Title: BT_2685 (Transcriptional regulator) in Bacteroides thetaiotaomicron [Q8A4B8]

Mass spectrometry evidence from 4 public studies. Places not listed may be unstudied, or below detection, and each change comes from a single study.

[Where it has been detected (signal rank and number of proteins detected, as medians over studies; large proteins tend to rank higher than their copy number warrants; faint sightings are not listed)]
- cultured cells [rank 890 of 2000 (3 studies, 840 to 1100)]
- cultured cells (Bacteroides thetaiotaomicron with Agathobacter rectalis) [rank 960 of 2000 (1 study)]

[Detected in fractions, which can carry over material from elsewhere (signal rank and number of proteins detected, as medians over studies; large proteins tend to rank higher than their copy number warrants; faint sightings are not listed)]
- cultured cells, membranes [rank 540 of 3200 (1 study)]

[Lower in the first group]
- rokA (glucokinase) deletion vs wild type [whole cells of Bacteroides thetaiotaomicron VPI-5482]: 1.8x (n=5)
- rokA deletion in ppGpp0 background vs ppGpp0 alone [whole cells of Bacteroides thetaiotaomicron VPI-5482]: 1.6x (n=6)